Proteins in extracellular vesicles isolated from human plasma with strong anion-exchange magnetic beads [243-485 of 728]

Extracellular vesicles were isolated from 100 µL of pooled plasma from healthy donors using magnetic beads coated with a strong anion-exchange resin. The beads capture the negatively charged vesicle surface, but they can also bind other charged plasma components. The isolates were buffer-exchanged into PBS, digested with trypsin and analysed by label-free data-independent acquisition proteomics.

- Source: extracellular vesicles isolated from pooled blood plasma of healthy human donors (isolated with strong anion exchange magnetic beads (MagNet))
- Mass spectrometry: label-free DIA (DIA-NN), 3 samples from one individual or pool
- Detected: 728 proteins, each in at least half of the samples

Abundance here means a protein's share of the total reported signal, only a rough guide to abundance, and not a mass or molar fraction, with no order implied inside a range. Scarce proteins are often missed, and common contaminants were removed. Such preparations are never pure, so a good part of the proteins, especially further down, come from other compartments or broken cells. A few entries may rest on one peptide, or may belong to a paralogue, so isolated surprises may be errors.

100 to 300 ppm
Gene	Name	Known location
A0A0J9YY99	Ig-like domain-containing protein	
ADGRG6	Adhesion G-protein coupled receptor G6	cell membrane
ADGRL4	Adhesion G protein-coupled receptor L4	cell membrane
ANXA6	Annexin A6	cytoplasm and melanosome
APOC2	Apolipoprotein C-II	secreted
BPGM	Bisphosphoglycerate mutase	
C1RL	Complement C1r subcomponent-like protein	secreted
C6	Complement component C6	secreted and target cell membrane
CD9	CD9 antigen	cell membrane and membrane
CDH1	Cadherin-1	cell junction and adherens junction
CFI	Complement factor I	secreted and extracellular space
CPB2	Carboxypeptidase B2	secreted
CPN2	Carboxypeptidase N subunit 2	secreted
EIF5A2/EIF5A/EIF5AL1	Eukaryotic translation initiation factor 5A-2	cytoplasm and nucleus
F12	Coagulation factor XII	secreted
F13A1	Coagulation factor XIII A chain	cytoplasm and secreted
FARP1	FERM, ARHGEF and pleckstrin domain-containing protein 1	cell membrane and synapse
FCGR2A/FCGR2B/FCGR2C	Low affinity immunoglobulin gamma Fc region receptor II-a	cell membrane
FLNA	Filamin-A	cytoplasm and cell cortex
FLT4	Vascular endothelial growth factor receptor 3	cell membrane and cytoplasm
FSTL1	Follistatin-related protein 1	secreted
FUCA2	Plasma alpha-L-fucosidase	secreted
GP1BB	Platelet glycoprotein Ib beta chain	membrane
GPX3	Glutathione peroxidase 3	secreted
ICAM1	Intercellular adhesion molecule 1	membrane
IGFALS	Insulin-like growth factor-binding protein complex acid labile subunit	secreted and extracellular space
IGFBP1	Insulin-like growth factor-binding protein 1	secreted
IGFBP2	Insulin-like growth factor-binding protein 2	secreted
IGHD	Immunoglobulin heavy constant delta	secreted and cell membrane
IGHV3-64	Immunoglobulin heavy variable 3-64	secreted and cell membrane
IGKV1D-16	Immunoglobulin kappa variable 1D-16	secreted and cell membrane
IGLV2-23	Immunoglobulin lambda variable 2-23	secreted and cell membrane
IGLV3-1	Immunoglobulin lambda variable 3-1	secreted and cell membrane
IGLV5-39	Immunoglobulin lambda variable 5-39	secreted and cell membrane
IGLV9-49	Immunoglobulin lambda variable 9-49	secreted and cell membrane
JAML	Junctional adhesion molecule-like	cell membrane and cell junction
LUM	Lumican	secreted and extracellular space
LYVE1	Lymphatic vessel endothelial hyaluronic acid receptor 1	cell membrane
OAF	Out at first protein homolog	
PCSK1N/CD93	ProSAAS	secreted and Golgi
PF4	Platelet factor 4	secreted
PIGR	Polymeric immunoglobulin receptor	cell membrane and secreted
PPBP	Platelet basic protein	secreted
PRKCSH	Glucosidase 2 subunit beta	endoplasmic reticulum
PTGFRN	Prostaglandin F2 receptor negative regulator	endoplasmic reticulum and Golgi
PTPRS	Receptor-type tyrosine-protein phosphatase S	cell membrane and cell projection
RAB15/RAB1C/RAB1A/…	Ras-related protein Rab-15	cell membrane
RARRES2	Retinoic acid receptor responder protein 2	secreted
RNASE2	Non-secretory ribonuclease	lysosome and cytoplasmic granule
SERPINA4	Kallistatin	secreted
SERPINF1	Pigment epithelium-derived factor	secreted and melanosome
TTC21B	Tetratricopeptide repeat protein 21B	cytoplasm and cytoskeleton
UMOD	Uromodulin	apical cell membrane and basolateral cell membrane

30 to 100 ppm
Gene	Protein	Known location
ACTN1	Alpha-actinin-1	cytoplasm and cytoskeleton
ADIPOQ	Adiponectin	secreted
AMY1B/AMY1A/AMY2B/…	Alpha-amylase 1B	secreted
ANKRD30A/ANKRD30B	Ankyrin repeat domain-containing protein 30A	
APOC4	Apolipoprotein C-IV	secreted
ARAP2	Arf-GAP with Rho-GAP domain, ANK repeat and PH domain-containing protein 2	cytoplasm
ARF3/ARF1	ADP-ribosylation factor 3	Golgi and cytoplasm
ATP5F1B	ATP synthase F(1) complex subunit beta, mitochondrial	mitochondrion
ATRN	Attractin	cell membrane and secreted
BAIAP3	BAI1-associated protein 3	cytoplasm and cytosol
BCHE	Cholinesterase	secreted
BLMH	Bleomycin hydrolase	cytoplasm and cytoplasmic granule
BST1	ADP-ribosyl cyclase/cyclic ADP-ribose hydrolase 2	cell membrane
BTD	Biotinidase	secreted and extracellular space
C2	Complement C2	secreted and cell surface
C8B	Complement component C8 beta chain	secreted and target cell membrane
C8G	Complement component C8 gamma chain	secreted and target cell membrane
CAPZA1/CAPZA2	F-actin-capping protein subunit alpha-1	cytoplasm and cytoskeleton
CCDC33	Coiled-coil domain-containing protein 33	
CD226	CD226 antigen	cell membrane
CD58	Lymphocyte function-associated antigen 3	cell membrane
CD84	SLAM family member 5	cell membrane
CFHR2	Complement factor H-related protein 2	secreted
CFHR4	Complement factor H-related protein 4	secreted
CLEC3B	Tetranectin	secreted
CNDP1	Beta-Ala-His dipeptidase	secreted
CNTN4	Contactin-4	cell membrane and secreted
COL14A1	Collagen alpha-1(XIV) chain	secreted and extracellular space
COLEC10	Collectin-10	secreted and Golgi
CPN1	Carboxypeptidase N catalytic chain	secreted and extracellular space
CPQ	Carboxypeptidase Q	endoplasmic reticulum and Golgi
CSF1R	Macrophage colony-stimulating factor 1 receptor	cell membrane
CTTN	Src substrate cortactin	cytoplasm and cytoskeleton
DEFA3/DEFA1	Neutrophil defensin 3	secreted
DPEP2	Dipeptidase 2	membrane
ECM1	Extracellular matrix protein 1	secreted and extracellular space
EGFR	Epidermal growth factor receptor	cell membrane and endoplasmic reticulum
EIF5	Eukaryotic translation initiation factor 5	cytoplasm
ENG	Endoglin	cell membrane
EXTL2	Exostosin-like 2	endoplasmic reticulum and secreted
F10	Coagulation factor X	secreted
F13B	Coagulation factor XIII B chain	secreted
F5	Coagulation factor V	secreted
FABP5	Fatty acid-binding protein 5	cytoplasm and nucleus
FAM161B	Protein FAM161B	
FBLN1	Fibulin-1	secreted and extracellular space
FCGR3A	Low affinity immunoglobulin gamma Fc region receptor III-A	cell membrane and secreted
FCGR3B	Low affinity immunoglobulin gamma Fc region receptor III-B	cell membrane and secreted
FCN2	Ficolin-2	secreted
FCRL5	Fc receptor-like protein 5	cell membrane
FERMT3	Fermitin family homolog 3	cell projection and podosome
FETUB	Fetuin-B	secreted
FLNB	Filamin-B	cytoplasm and cell cortex
FLNC	Filamin-C	cytoplasm and membrane
FRMPD1	FERM and PDZ domain-containing protein 1	cytoplasm and cytosol
FUCA1	Tissue alpha-L-fucosidase	lysosome
GAPDH	Glyceraldehyde-3-phosphate dehydrogenase	cytoplasm and cytosol
GM2A	Ganglioside GM2 activator	lysosome
GOLM1	Golgi membrane protein 1	Golgi
GP1BA	Platelet glycoprotein Ib alpha chain	membrane
GP5	Platelet glycoprotein V	membrane
GPLD1	Phosphatidylinositol-glycan-specific phospholipase D	secreted
H6PD	GDH/6PGL endoplasmic bifunctional protein	endoplasmic reticulum
HABP2	Factor VII-activating protease	secreted
HGFAC	Hepatocyte growth factor activator serine protease	secreted
HLA-B/HLA-A	HLA class I histocompatibility antigen, B alpha chain	cell membrane and endoplasmic reticulum
HMGB1P1/HMGB1/HMGB2	High mobility group protein B1-like 1	nucleus and chromosome
HYOU1	Hypoxia up-regulated protein 1	endoplasmic reticulum
ICAM2	Intercellular adhesion molecule 2	membrane and cell projection
ICAM3	Intercellular adhesion molecule 3	membrane
IGFBP3	Insulin-like growth factor-binding protein 3	secreted and nucleus
IGFBP5	Insulin-like growth factor-binding protein 5	secreted and cytoplasm
IGHV1-18	Immunoglobulin heavy variable 1-18	secreted and cell membrane
IGHV1-3	Immunoglobulin heavy variable 1-3	secreted and cell membrane
IGHV1-69	Immunoglobulin heavy variable 1-69	secreted and cell membrane
IGHV2-5	Immunoglobulin heavy variable 2-5	secreted and cell membrane
IGHV3-13	Immunoglobulin heavy variable 3-13	secreted and cell membrane
IGHV3-16	Probable non-functional immunoglobulin heavy variable 3-16	secreted and cell membrane
IGHV3-38-3	Probable non-functional immunoglobulin heavy variable 3-38-3	secreted and cell membrane
IGHV3-43	Immunoglobulin heavy variable 3-43	secreted and cell membrane
IGHV3-73	Immunoglobulin heavy variable 3-73	secreted and cell membrane
IGKJ1	Immunoglobulin kappa joining 1	secreted and cell membrane
IGKJ3	Immunoglobulin kappa joining 3	
IGKV1-27	Immunoglobulin kappa variable 1-27	secreted and cell membrane
IGKV1D-13/IGKV1-13	Immunoglobulin kappa variable 1D-13	secreted and cell membrane
IGKV1D-17	Immunoglobulin kappa variable 1D-17	secreted and cell membrane
IGKV1D-37/IGKV1-37	Probable non-functional immunoglobulinn kappa variable 1D-37	secreted and cell membrane
IGKV1D-8	Immunoglobulin kappa variable 1D-8	secreted and cell membrane
IGKV2-29	Immunoglobulin kappa variable 2-29	secreted and cell membrane
IGKV6-21	Immunoglobulin kappa variable 6-21	secreted and cell membrane
IGKV6D-41/IGKV6D-21	Probable non-functional immunoglobulin kappa variable 6D-41	secreted and cell membrane
IGLC1	Immunoglobulin lambda constant 1	secreted and cell membrane
IGLL1	Immunoglobulin lambda-like polypeptide 1	endoplasmic reticulum and secreted
IGLV1-36	Immunoglobulin lambda variable 1-36	secreted and cell membrane
IGLV3-12	Immunoglobulin lambda variable 3-12	secreted and cell membrane
IGLV6-57	Immunoglobulin lambda variable 6-57	secreted and cell membrane
IL1R2	Interleukin-1 receptor type 2	secreted and cell membrane
ILK	Scaffold protein ILK	cell junction and focal adhesion
INTS10	Integrator complex subunit 10	nucleus
ITGA2B	Integrin alpha-IIb	membrane
ITGB3	Integrin beta-3	cell membrane and cell projection
ITIH3	Inter-alpha-trypsin inhibitor heavy chain H3	secreted
LBP	Lipopolysaccharide-binding protein	secreted and cytoplasmic granule membrane
LCAT	Phosphatidylcholine-sterol acyltransferase	secreted
LGALSL	Galectin-related protein	
LILRB1/LILRA3	Leukocyte immunoglobulin-like receptor subfamily B member 1	cell membrane and secreted
MAN1C1	Mannosyl-oligosaccharide 1,2-alpha-mannosidase IC	Golgi
MAPRE1	Microtubule-associated protein RP/EB family member 1	cytoplasm and cytoskeleton
MASP1	Mannan-binding lectin serine protease 1	secreted
MBL2	Mannose-binding protein C	secreted
MEGF8	Multiple epidermal growth factor-like domains protein 8	membrane
MET	Hepatocyte growth factor receptor	membrane and secreted
MST1L/MST1	Putative macrophage stimulating 1-like protein	secreted
MYH11	Myosin-11	melanosome
MYH9	Myosin-9	cytoplasm and cytoskeleton
MYL6	Myosin light polypeptide 6	
MYOC	Myocilin	secreted and Golgi
NAGLU	Alpha-N-acetylglucosaminidase	lysosome
NME1/NME2P1/NME2	Nucleoside diphosphate kinase A	cytoplasm and nucleus
NPC2	NPC intracellular cholesterol transporter 2	secreted and endoplasmic reticulum
OSMR	Oncostatin-M-specific receptor subunit beta	membrane
PAM	Peptidyl-glycine alpha-amidating monooxygenase	cytoplasmic vesicle and secretory vesicle membrane
PCDH12	Protocadherin-12	cell membrane and cell junction
PCYOX1	Prenylcysteine oxidase 1	lysosome
PDCD6IP	Programmed cell death 6-interacting protein	cytoplasm and cytosol
PFN1	Profilin-1	cytoplasm and cytoskeleton
PLEK	Pleckstrin	
PLTP	Phospholipid transfer protein	secreted and nucleus
PNPLA8	Calcium-independent phospholipase A2-gamma	endoplasmic reticulum and mitochondrion
PPIB	Peptidyl-prolyl cis-trans isomerase B	virion and endoplasmic reticulum
PRDX1	Peroxiredoxin-1	cytoplasm and melanosome
PRDX5	Peroxiredoxin-5, mitochondrial	mitochondrion and cytoplasm
PRG2	Bone marrow proteoglycan	secreted and cytoplasmic vesicle
PRG4	Proteoglycan 4	secreted
PSMB1	Proteasome subunit beta type-1	cytoplasm and nucleus
PTGDS	Prostaglandin-H2 D-isomerase	rough endoplasmic reticulum and nucleus
PTPRB	Receptor-type tyrosine-protein phosphatase beta	membrane
PTPRG	Receptor-type tyrosine-protein phosphatase gamma	membrane
PTPRM	Receptor-type tyrosine-protein phosphatase mu	cell membrane
RAB10	Ras-related protein Rab-10	cytoplasmic vesicle membrane and Golgi
RAP1A/RAP1B	Ras-related protein Rap-1A	cell membrane and cytoplasm
RECK	Reversion-inducing cysteine-rich protein with Kazal motifs	cell membrane
RNASE1	Ribonuclease pancreatic	secreted
S100A4	Protein S100-A4	secreted and nucleus
S100A8	Protein S100-A8	secreted and cytoplasm
S100A9	Protein S100-A9	secreted and cytoplasm
SELENOP	Selenoprotein P	secreted
SERPINA5	Plasma serine protease inhibitor	secreted and extracellular space
SERPINA7	Thyroxine-binding globulin	secreted
SERPINB1	Leukocyte elastase inhibitor	secreted and cytoplasm
SH3BGRL	Adapter SH3BGRL	cytoplasm and cytosol
SH3BGRL3	SH3 domain-binding glutamic acid-rich-like protein 3	cytoplasm and cytosol
SHBG	Sex hormone-binding globulin	secreted
SMPDL3A	Cyclic GMP-AMP phosphodiesterase SMPDL3A	secreted
SOD1	Superoxide dismutase [Cu-Zn]	cytoplasm and nucleus
SPG11	Spatacsin	cytoplasm and cytosol
STAT1	Signal transducer and activator of transcription 1-alpha/beta	cytoplasm and nucleus
TIE1	Tyrosine-protein kinase receptor Tie-1	cell membrane
TIMP1	Metalloproteinase inhibitor 1	secreted
TLN1	Talin-1	cell projection and ruffle membrane
TLN2	Talin-2	cytoplasm and cell junction
TPM4	Tropomyosin alpha-4 chain	cytoplasm and cytoskeleton
TUBA8/TUBA4A/TUBA3C/…	Tubulin alpha-8 chain	cytoplasm and cytoskeleton
TUBB1	Tubulin beta-1 chain	cytoplasm and cytoskeleton
TXN	Thioredoxin	nucleus and cytoplasm
UBE2O	(E3-independent) E2 ubiquitin-conjugating enzyme	cytoplasm and nucleus
UGP2	UTP--glucose-1-phosphate uridylyltransferase	cytoplasm
UQCRB	Cytochrome b-c1 complex subunit 7	mitochondrion
VCL	Vinculin	cell membrane and cell junction
YWHAZ	14-3-3 protein zeta/delta	cytoplasm and melanosome
ZBTB18	Zinc finger and BTB domain-containing protein 18	nucleus

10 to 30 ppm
Gene	Protein name	Known location
ANG	Angiogenin	secreted and nucleus
CCL14	C-C motif chemokine 14	secreted
CFD	Complement factor D	secreted
CFHR1	Complement factor H-related protein 1	secreted
CMBL	Carboxymethylenebutenolidase homolog	cytoplasm and cytosol
COLEC11	Collectin-11	secreted
CRP	C-reactive protein	secreted
DDX46	Probable ATP-dependent RNA helicase DDX46	nucleus and cajal body
F9	Coagulation factor IX	secreted
GPNMB	Transmembrane glycoprotein NMB	cell membrane and melanosome membrane
H2BC14/H2BC12L/H2BC21/…	Histone H2B type 1-M	nucleus and chromosome
IGKJ4	Immunoglobulin kappa joining 4	
IGLV7-43	Immunoglobulin lambda variable 7-43	secreted and cell membrane
LDHB/LDHC/LDHAL6A/…	L-lactate dehydrogenase B chain	cytoplasm and mitochondrion
MASP2	Mannan-binding lectin serine protease 2	secreted
PLA2G7	Platelet-activating factor acetylhydrolase	secreted and extracellular space
PROC	Vitamin K-dependent protein C	secreted and Golgi
RBM22	Pre-mRNA-splicing factor RBM22	nucleus and cytoplasm
SLC2A14/SLC2A3	Solute carrier family 2, facilitated glucose transporter member 14	cell membrane